**Homo sapiens Ubiquitin carboxyl-terminal hydrolase 2 (USP2)**

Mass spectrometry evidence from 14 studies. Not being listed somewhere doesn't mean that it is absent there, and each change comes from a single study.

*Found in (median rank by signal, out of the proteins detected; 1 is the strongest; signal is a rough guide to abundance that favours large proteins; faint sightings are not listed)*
* sperm: rank 2200 of 5000 (3 studies, 2100 to 3100)
* interventricular septum: rank 2800 of 5400 (1 study)
* stratum corneum: rank 2200 of 3500 (1 study)
* skin: rank 2300 of 3400 (1 study)
* kidney: rank 3000 of 5200 (2 studies, 2400 to 3600)
* cardiac organoids: rank 3900 of 6600 (1 study)
* kidney tubulointerstitium: rank 4100 of 6800 (1 study)
* kidney cortex: rank 4100 of 6200 (1 study)
* heart left ventricle: rank 4400 of 6800 (2 studies, 3600 to 5100)

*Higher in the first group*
* day 4 of differentiation vs day 0 iPSCs, in human Ff-I01 iPSCs differentiated into hepatocyte-like cells in 2D culture: 4.1× (n=2)
* day 7 of differentiation vs day 0 iPSCs, in human Ff-I01 iPSCs differentiated into hepatocyte-like cells in 2D culture: 9.5× (n=3)
* day 9 of differentiation vs day 0 iPSCs, in human Ff-I01 iPSCs differentiated into hepatocyte-like cells in 2D culture: 5× (n=3)